XP_013853164.1, ras-related protein Rap-1b in Sus scrofa

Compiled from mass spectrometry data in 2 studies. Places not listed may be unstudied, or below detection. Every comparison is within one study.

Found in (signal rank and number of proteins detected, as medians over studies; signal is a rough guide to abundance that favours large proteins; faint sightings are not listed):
muscle satellite cells; rank 370 of 2700 (1 study)
skeletal muscle; rank 690 of 2100 (1 study)
biceps femoris muscle; rank 550 of 910 (1 study)
triceps brachii muscle; rank 580 of 950 (1 study)